Chlorocebus sabaeus Holliday junction recognition protein (HJURP)

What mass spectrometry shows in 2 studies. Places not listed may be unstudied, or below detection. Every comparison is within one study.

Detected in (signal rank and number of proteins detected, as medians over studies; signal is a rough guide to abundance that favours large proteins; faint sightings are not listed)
• Vero E6 cells — rank 4100 of 6100 (1 study)
• COS-7 cells — rank 5500 of 7900 (1 study)

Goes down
• Vero E6 African green monkey kidney cells; SARS-CoV-2 infection (24 h) vs mock: 1.4x (n=3)